Gallus gallus OVALX (Ovalbumin-related protein X (SERPINB14C))

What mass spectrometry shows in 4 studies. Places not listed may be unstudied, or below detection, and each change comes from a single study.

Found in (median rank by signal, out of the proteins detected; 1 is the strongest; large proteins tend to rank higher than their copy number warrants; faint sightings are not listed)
egg vitelline membrane [no. 5 of 120 (1 study)]
midbrain [no. 310 of 5800 (1 study)]
brain [no. 3200 of 6300 (1 study)]

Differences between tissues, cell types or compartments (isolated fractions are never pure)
Gallus gallus embryo cells | migrasomes (collagen) vs cell body | 3.5× higher (n=3)